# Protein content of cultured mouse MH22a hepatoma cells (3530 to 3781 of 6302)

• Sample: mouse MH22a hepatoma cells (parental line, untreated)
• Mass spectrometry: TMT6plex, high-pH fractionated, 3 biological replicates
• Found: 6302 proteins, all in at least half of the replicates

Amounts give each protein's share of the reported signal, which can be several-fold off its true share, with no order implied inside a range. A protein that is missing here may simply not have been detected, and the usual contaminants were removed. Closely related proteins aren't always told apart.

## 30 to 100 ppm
symbol,accession
2200002D01Rik,Q9D809
Abhd4,Q3U7M5
Acot8,P58137
Actr10,Q9QZB7
Adh4,Q9QYY9
Adi1,Q99JT9
Adprs,Q8CG72
Agpat3,Q9D517
Ak1,Q9R0Y5
Akr1b10,D3Z494
Akt3,Q9WUA6
Aldh6a1,Q9EQ20
Ankib1,Q6ZPS6
Ankrd50,F7BE84
Ap3s1,Q3U8S0
Ap4e1,Q80V94
Armc10,Q9D0L7
Asxl1,P59598
Atg5,Q99J83
Atp1b3,P97370
Atp5me,Q06185
Atp6ap2,Q1XID4
Atp6v1d,P57746
Babam1,Q3UI43
Bend3,Q6PAL0
Bhlhe40,O35185
Bsdc1,Q80Y55
Btf3l4,A2A7Z4
Bud13,Q8R149
Casp6,O08738
Ccdc12,Q8R344
Ccnt2,Q7TQK0
Cdc20,Q9JJ66
Cenpa,O35216
Chd3,B1AR17
Chek1,G3UYB1
Clasrp,Q8CFC7
Cmss1,Q9CZT6
Cnot4,A0A0R4J1K1
Cnpy3,Q9DAU1
Coro2a,B1AVH4
Cox14,Q8BH51
Cryab,P23927
Daam1,Q8BPM0
Dcaf6,Q9DC22
Dcp1a,Q91YD3
Ddt,O35215
Ddx31,Q6NZQ2
Dimt1,Q9D0D4
Dnaja1,P63037
Dnajb12,Q8C4C9
Dnajb6,O54946
Dnm1,A0A0J9YUE9
Dnph1,Q80VJ3
Dok1,P97465
Dscc1,D3YVY9
Echdc2,Q3TLP5
Eepd1,Q3TGW2
Ehd2,Q8BH64
Eif2ak3,E9QQ30
Elmo2,Q8BHL5
Emc10,A0A0X1KG66
Emc6,Q9CQW0
Eml3,Q8VC03
Epb41l5,Q8BGS1
Erlec1,Q8VEH8
Etnk1,A0A0N4SV10
Fam185a,Q7TPD2
Farp2,D3Z4C0
Fbxo30,Q8BJL1
Fip1l1,D3Z3F1
Fkbp2,P45878
Fn3krp,Q8K274
Foxk2,Q3UCQ1
Fundc2,Q9D6K8
Gba1,P17439
Gcdh,A0A0A0MQ68
Gem,P55041
Gen1,Q8BMI4
Gmppa,Q922H4
Gnai3,Q9DC51
Gpaa1,Q9WTK3
Gpd1l,Q3ULJ0
Gpt2,Q8BGT5
Gsk3b,E9QAQ5
Gtf2ird1,Q6PD35
Gtf3c3,Q3TMP1
Haus8,Q99L00
Hbp1,E9Q1A8
Helz,A0A0R4J0Y3
Hmga1,P17095
Hras,Q61411
Hsdl1,Q8BTX9
Ing4,Q8C0D7
Ints4,Q8CIM8
Ints5,Q8CHT3
Irgm1,Q60766
Isca2,Q9DCB8
Itch,Q8C863
Itfg2,A0A0N4SW06
Jakmip1,D3Z4U5
Kat8,Q9D1P2
Kdm5a,E9Q8F1
Kdsr,Q6GV12
Kif3b,Q3UHC4
Krit1,Q6S5J6
Lamc2,G5E874
Lamtor2,Q9JHS3
Lancl2,F6RJV6
Larp4b,Q6A0A2
Lats1,Q8BYR2
Limd2,Q8BGB5
Lmtk2,Q3TYD6
Lrp6,A0A0R4J0A9
Lrrc8d,Q8BGR2
Lsm4,Q9CY46
Luc7l,A0A0R4J047
Lyn,P25911
Marf1,Q8BJ34
Med20,Q9R0X0
Med4,Q9CQA5
Mettl18,Q9CZ09
Mettl7a1,Q8C6B0
Mib1,Q80SY4
Minpp1,Q9Z2L6
Mitd1,Q8VDV8
Mkl1,D3YUI2
Mllt10,O54826
Mrpl23,O35972
Mrps28,Q9CY16
Mrs2,Q5NCE8
Mtmr2,Q9Z2D1
Naga,Q9QWR8
Nars2,Q8BGV0
Nat9,Q3UG98
Nceh1,Q8BLF1
Nckap1l,Q8K1X4
Ncstn,P57716
Ndufa13,Q9ERS2
Ndufa8,Q9DCJ5
Ndufv2,Q9D6J6
Necap2,Q9D1J1
Nfkb2,Q3UG25
Nmi,O35309
Nubp2,Q9R061
Nudt2,P56380
Ogg1,O08760
Osgep,A0A0R4J1Y3
Otud7b,B2RUR8
Oxa1l,Q8BGA9
Pacsin3,Q543N7
Padi4,Q9Z183
Palm3,A2TJV2
Pdpk1,F2Z3X6
Pex14,Q9R0A0
Pgrmc2,Q80UU9
Phospho1,Q8R2H9
Pi4k2b,Q8CBQ5
Pih1d1,Q9CQJ2
Pja1,O55176
Pnkp,G5E8N7
Ppp1r2,Q9DCL8
Ppp3r1,Q63810
Prrc1,Q3UPH1
Psmb10,O35955
Psmb4,P99026
Psmd10,Q9Z2X2
Ptges2,Q8BWM0
Pura,P42669
Pxk,Q8BX57
Q9CWU4,Q9CWU4
R3hdm1,E9Q9Q2
Rab33b,O35963
Rab8a,P55258
Radil,D3YWJ9
Ralgps2,Q9ERD6
Rap1b,Q52L50
Rgl3,Q3UYI5
Rgs12,E9Q652
Rnaseh1,O70338
Rnf214,Q8BFU3
Rpf1,Q7TND5
Rpia,P47968
Rpp40,G3UYU5
Rpusd2,Q149F1
Rsrc1,Q3TGY1
Rtca,D3Z263
Sbf2,E9PXF8
Scarb2,O35114
Sdcbp,H3BLG5
Sdf4,Q61112
Sec13,Q9D1M0
Secisbp2l,A2AQE2
Sept8,B1AQY9
Septin6,Q9R1T4
Setd7,Q8VHL1
Sf3b4,Q8QZY9
Sh3rf1,E9QQ33
Slc11a2,P49282
Slc27a4,Q91VE0
Slc39a11,Q8BWY7
Slc39a7,A0A068BIT0
Slc44a1,A2AMH4
Slc44a2,Q8BY89
Slc4a2,A0A0R4J101
Slmap,D3Z7V3
Smg8,Q8VE18
Snip1,Q8BIZ6
Snrnp40,Q6PE01
Snrpd3,P62320
Snx13,E9QNG6
Snx4,Q91YJ2
Sp3,O70494
Spred2,Q5SRF8
Sra1,Q80VJ2
Ssu72,Q9CY97
Stard10,E9PVP0
Stk11ip,Q3TAA7
Stom,P54116
Stxbp4,Q9WV89
Syne1,Q6ZWR6
Taf3,Q5HZG4
Taf6l,H3BK01
Tax1bp3,Q9DBG9
Tbck,Q8BM85
Tdp1,B8JJC1
Thap12,Q9CUX1
Tm9sf3,Q9ET30
Tmed5,A2RS96
Tns3,Q5SSZ5
Trmt10c,Q3UFY8
Trmt11,E9QKG3
Tsfm,Q9CZR8
Ttc13,E9Q723
Ttc38,A3KMP2
Tusc3,Q8BTV1
Txnrd3,Q99MD6
Ube2q2,D3Z647
Ubl5,E0CY38
Unkl,E0CYD7
Uqcrq,Q9CQ69
Vangl2,D3YY75
Vps18,Q8R307
Wdr12,Q4V9X1
Xpr1,D3Z2B4
Ybx1,P62960
Zbtb11,G5E8B9
Zcchc6,E9PUA2
Zfp185,G5E8W8
Zfp57,Q8C6P8
Zhx1,P70121
Zkscan8,Q8BSL0